**DTD D-aminoacyl-tRNA deacylase, Plasmodium falciparum**

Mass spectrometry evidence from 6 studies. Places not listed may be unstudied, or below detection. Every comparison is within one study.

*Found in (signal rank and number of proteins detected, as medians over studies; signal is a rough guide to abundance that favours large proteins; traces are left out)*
ookinetes  no. 560 of 1400 (1 study)
stage V gametocytes  no. 860 of 2300 (1 study)
gametocytes  no. 1100 of 2400 (1 study)
asexual blood stage (Plasmodium falciparum with Homo sapiens)  no. 2200 of 5900 (1 study)
cultured cells  no. 2000 of 3900 (2 studies, 1900 to 2000)